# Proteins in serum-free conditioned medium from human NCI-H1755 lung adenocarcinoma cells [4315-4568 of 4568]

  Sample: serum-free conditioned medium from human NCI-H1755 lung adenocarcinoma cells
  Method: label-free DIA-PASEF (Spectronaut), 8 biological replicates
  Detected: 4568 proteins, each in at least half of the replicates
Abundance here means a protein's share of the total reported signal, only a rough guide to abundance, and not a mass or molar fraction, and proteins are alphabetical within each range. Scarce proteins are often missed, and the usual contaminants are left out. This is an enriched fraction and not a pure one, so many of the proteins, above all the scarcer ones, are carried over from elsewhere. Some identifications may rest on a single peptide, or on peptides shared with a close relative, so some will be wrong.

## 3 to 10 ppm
  AASS: annotated in: mitochondrion
  ABCF3
  ABITRAM: annotated in: nucleus and cell projection
  ADGRA3: annotated in: membrane
  AP1S3: annotated in: Golgi and cytoplasmic vesicle membrane
  ARL6IP4: annotated in: nucleus and nucleolus
  BRAT1: annotated in: nucleus and cytoplasm
  C2: annotated in: secreted and cell surface
  CACUL1
  CALCOCO1: annotated in: cytoplasm and nucleus
  CALCOCO2: annotated in: cytoplasm and perinuclear region
  CAPN7: annotated in: nucleus
  CASTOR2: annotated in: cytoplasm and cytosol
  CCDC59: annotated in: nucleus
  CDC42BPA: annotated in: cytoplasm and cell projection
  CDK9: annotated in: nucleus and cytoplasm
  CELF1: annotated in: nucleus and cytoplasm
  COIL: annotated in: nucleus and cajal body
  COL22A1: annotated in: secreted and extracellular space
  COQ9: annotated in: mitochondrion
  CPSF4: annotated in: nucleus
  CTIF: annotated in: cytoplasm and perinuclear region
  CTU2: annotated in: cytoplasm
  CXADR: annotated in: cell membrane and basolateral cell membrane
  DCP1B: annotated in: cytoplasm and nucleus
  DNAAF5: annotated in: cytoplasm and dynein axonemal particle
  DSN1: annotated in: nucleus and chromosome
  DUS2: annotated in: cytoplasm and endoplasmic reticulum
  EML1: annotated in: cytoplasm and perinuclear region
  EP400: annotated in: nucleus
  ERLIN1: annotated in: endoplasmic reticulum
  EVA1B: annotated in: membrane
  FAM136A
  FCHO2: annotated in: membrane and clathrin-coated pit
  FOSL2: annotated in: nucleus
  GAGE2B/GAGE13/GAGE2A/…
  GIGYF1
  GNG10: annotated in: cell membrane
  H2AX: annotated in: nucleus and chromosome
  HABP4: annotated in: nucleus and cytoplasm
  HIRIP3: annotated in: nucleus
  IFT20: annotated in: Golgi and cytoplasm
  IQGAP3
  ITPRID2: annotated in: cytoplasm
  KPTN: annotated in: lysosome and cell projection
  LAMA4: annotated in: secreted and extracellular space
  LIPH: annotated in: secreted and cell membrane
  LRCH1: annotated in: cytoplasm
  LRP11: annotated in: membrane
  LRP4: annotated in: cell membrane
  LTV1: annotated in: cytoplasm
  LYRM7: annotated in: mitochondrion
  MANEA: annotated in: Golgi
  MARK2: annotated in: cell membrane and cytoplasm
  MEN1: annotated in: nucleus
  MVB12B: annotated in: endosome and late endosome membrane
  MYBBP1A: annotated in: cytoplasm and nucleus
  NAF1: annotated in: cytoplasm and nucleus
  NANP
  NCOR1: annotated in: nucleus
  NEMF: annotated in: cytoplasm and cytosol
  NPEPL1
  NSRP1: annotated in: nucleus
  NUP85: annotated in: nucleus and nuclear pore complex
  OAS3: annotated in: cytoplasm and nucleus
  OPTN: annotated in: cytoplasm and perinuclear region
  P2RY12: annotated in: cell membrane
  PATJ: annotated in: cell junction and tight junction
  PCSK1: annotated in: cytoplasmic vesicle and secretory vesicle
  PDCD11: annotated in: nucleus and nucleolus
  PKP4: annotated in: cell junction and desmosome
  PLCD3: annotated in: membrane and cytoplasm
  PM20D2
  PPIG: annotated in: nucleus
  PPP4R1
  PRAP1: annotated in: secreted and endoplasmic reticulum
  PRMT7: annotated in: cytoplasm and cytosol
  QSER1: annotated in: chromosome
  RAB31: annotated in: Golgi and early endosome
  RABGAP1L: annotated in: cytoplasmic vesicle and early endosome
  RANBP6: annotated in: cytoplasm and nucleus
  RARS2: annotated in: mitochondrion
  RBM34: annotated in: nucleus and nucleolus
  RBM45: annotated in: cytoplasm and nucleus
  RBM47: annotated in: nucleus and cytoplasm
  RDH13: annotated in: mitochondrion
  REL: annotated in: nucleus
  RFC3: annotated in: nucleus
  RFC4: annotated in: nucleus
  RIOX2: annotated in: nucleus and nucleolus
  RPL37: annotated in: cytoplasm
  RPP25: annotated in: nucleus and nucleolus
  RPRD2
  RSRC2
  SCRN3
  SDC2: annotated in: membrane
  SEMA3E: annotated in: secreted
  SH3RF1: annotated in: cytoplasm and perinuclear region
  SLC7A6: annotated in: cell membrane
  SNUPN: annotated in: nucleus and cytoplasm
  SPATA20: annotated in: secreted
  SPTBN2: annotated in: cytoplasm and cytoskeleton
  SRP19: annotated in: cytoplasm and nucleus
  SSX2: annotated in: nucleus
  TARS2: annotated in: mitochondrion
  TATDN3: annotated in: nucleus
  TAX1BP1: annotated in: cytoplasm and mitochondrion
  THAP12
  THBD: annotated in: membrane
  TMEM30A: annotated in: membrane and cell membrane
  TNXB: annotated in: secreted and extracellular space
  TRMT1L: annotated in: nucleus and nucleolus
  TUBB2B: annotated in: cytoplasm and cytoskeleton
  TUBGCP6: annotated in: cytoplasm and cytoskeleton
  VPS33B: annotated in: late endosome membrane and lysosome
  WARS2: annotated in: mitochondrion
  WDR46: annotated in: nucleus and nucleolus
  XAB2: annotated in: nucleus
  XRN1: annotated in: cytoplasm
  ZC3H8: annotated in: nucleus

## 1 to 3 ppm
  ADAM12: annotated in: cell membrane and secreted
  ADGRG1: annotated in: cell membrane and secreted
  ARHGEF10
  ARK2N: annotated in: nucleus
  ARNT: annotated in: nucleus
  ATF6: annotated in: endoplasmic reticulum and Golgi
  ATN1: annotated in: nucleus and cytoplasm
  ATPAF1: annotated in: mitochondrion
  BCL7B
  C19orf25
  C1orf174: annotated in: nucleus
  CAMLG: annotated in: endoplasmic reticulum
  CASC3: annotated in: cytoplasm and perinuclear region
  CCDC9B
  CD82: annotated in: cell membrane and cytoplasmic vesicle
  CDA
  CENPT: annotated in: nucleus and chromosome
  CEP55: annotated in: cytoplasm and cytoskeleton
  CHST10: annotated in: Golgi
  CKAP2: annotated in: cytoplasm and cytoskeleton
  CLGN: annotated in: endoplasmic reticulum
  CREBBP: annotated in: cytoplasm and nucleus
  CROCC: annotated in: cytoplasm and cytoskeleton
  CTDSPL2
  DAPK3: annotated in: nucleus and pml body
  DDA1
  DDX51: annotated in: nucleus and nucleolus
  DDX54: annotated in: nucleus and nucleolus
  DNTTIP2: annotated in: nucleus and nucleolus
  DPY19L2P2: annotated in: membrane
  DTX3L: annotated in: cytoplasm and nucleus
  EP300: annotated in: cytoplasm and nucleus
  ESS2: annotated in: nucleus
  FBXL17: annotated in: cytoplasm and nucleus
  FDFT1: annotated in: endoplasmic reticulum
  GAP43: annotated in: cell membrane and cell projection
  GATA4/GATA6: annotated in: nucleus
  GBP2: annotated in: cytoplasmic vesicle membrane and Golgi
  GPR180: annotated in: membrane
  GTF3C1: annotated in: nucleus
  HELLS: annotated in: nucleus
  IBA57: annotated in: mitochondrion
  IFIT1: annotated in: cytoplasm
  IGSF3: annotated in: membrane
  INAFM1: annotated in: membrane
  INPP4B
  INTS10: annotated in: nucleus
  ITPK1
  ITPR1: annotated in: endoplasmic reticulum and cytoplasmic vesicle
  KANSL3: annotated in: nucleus and mitochondrion
  KCMF1: annotated in: cytoplasm and late endosome
  KIF13B: annotated in: cytoplasm and cytoskeleton
  KLC4: annotated in: cytoplasm and cytoskeleton
  LCOR: annotated in: nucleus
  LEPROT: annotated in: Golgi and endosome membrane
  LRRN1: annotated in: membrane
  MAEA: annotated in: cytoplasm and nucleus
  MAP4K4: annotated in: cytoplasm
  METTL2A: annotated in: cytoplasm
  MIF4GD: annotated in: cytoplasm and nucleus
  MITD1: annotated in: late endosome membrane and midbody
  MLF2: annotated in: cytoplasm and nucleus
  MMP1: annotated in: secreted and extracellular space
  MPP1: annotated in: cell membrane and cell projection
  MUC1: annotated in: apical cell membrane and secreted
  NLGN2: annotated in: cell membrane and postsynaptic cell membrane
  NTAN1: annotated in: cytoplasm
  OSBPL11: annotated in: late endosome membrane and Golgi
  PBX1: annotated in: nucleus
  PCDHGA11: annotated in: cell membrane
  PDE4DIP: annotated in: Golgi and cytoplasm
  PDHX: annotated in: mitochondrion
  PNISR: annotated in: nucleus
  POLR3E: annotated in: nucleus
  PRKAG2
  PWWP2A: annotated in: nucleus
  RAB6C: annotated in: nucleus and cytoplasm
  RALGAPB
  RFX1: annotated in: nucleus
  RFX5: annotated in: nucleus
  RNF169: annotated in: chromosome and nucleus
  RTN1: annotated in: endoplasmic reticulum and Golgi
  RYR3: annotated in: sarcoplasmic reticulum membrane
  SAMD4B: annotated in: cytoplasm and nucleus
  SAMD9: annotated in: cytoplasm
  SEC63: annotated in: endoplasmic reticulum
  SLC23A2: annotated in: cell membrane
  SLC44A2: annotated in: cell membrane and mitochondrion
  SLC7A6OS: annotated in: cytoplasm and nucleus
  SLX9: annotated in: nucleus and nucleolus
  SORBS2: annotated in: cytoplasm and perinuclear region
  STX2: annotated in: membrane
  TAF6: annotated in: nucleus
  TARS3: annotated in: cytoplasm and nucleus
  TBL2
  TCP11L1
  TIMM50: annotated in: mitochondrion and nucleus
  TOMM22: annotated in: mitochondrion
  TRIM56: annotated in: cytoplasm
  TSPYL4
  TTLL5: annotated in: cell projection and cilium
  TTYH3: annotated in: cell membrane
  UBE2E2
  UNC93B1: annotated in: endoplasmic reticulum and endosome
  VPS37B: annotated in: late endosome membrane
  WASH6P: annotated in: early endosome membrane and recycling endosome membrane
  WASHC2C: annotated in: early endosome membrane and cell membrane
  WDR91: annotated in: early endosome membrane and late endosome membrane
  WIPI1: annotated in: Golgi and endosome
  WWTR1: annotated in: nucleus and cytoplasm
  YBX2: annotated in: cytoplasm and nucleus
  ZFAND5: annotated in: cytoplasm
  ZNF660: annotated in: nucleus

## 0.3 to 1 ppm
  ARHGEF35
  ARID1B: annotated in: nucleus
  ATP7A: annotated in: Golgi and cell membrane
  BDP1: annotated in: nucleus
  DDX24: annotated in: cytoplasm and nucleus
  DDX56: annotated in: nucleus and nucleolus
  EID2: annotated in: nucleus
  EIF2B3: annotated in: cytoplasm and cytosol
  FAM169A: annotated in: nucleus
  GIMAP7: annotated in: lipid droplet and cytoplasm
  HAUS5: annotated in: cytoplasm and cytoskeleton
  IFRD1
  INTS12: annotated in: nucleus
  LENG1
  MASTL: annotated in: cytoplasm and cytoskeleton
  NGLY1: annotated in: cytoplasm
  PHF2: annotated in: nucleus and nucleolus
  SH3BP5L
  SMG8
  SSX3
  SUMO3: annotated in: cytoplasm and nucleus